**Pde4a 3',5'-cyclic-AMP phosphodiesterase 4A, Rattus norvegicus [P54748]**

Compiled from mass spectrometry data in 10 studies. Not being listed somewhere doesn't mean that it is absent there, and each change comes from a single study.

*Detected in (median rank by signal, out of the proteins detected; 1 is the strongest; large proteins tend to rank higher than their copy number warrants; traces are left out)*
  frontal cortex [no. 2000 of 5800 (2 studies, 1700 to 2300)]
  lateral septum [no. 2200 of 3800 (1 study)]
  hippocampus [no. 3400 of 8000 (3 studies, 3200 to 4500)]
  cardiomyocytes [no. 3400 of 5500 (1 study)]
  heart [no. 3800 of 6500 (2 studies, 3300 to 4300)]
  left atrium [no. 3900 of 5600 (1 study)]

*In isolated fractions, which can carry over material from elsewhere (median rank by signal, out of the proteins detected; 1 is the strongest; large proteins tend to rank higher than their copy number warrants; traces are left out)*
  frontal cortex, synaptosomes [no. 1800 of 6700 (1 study)]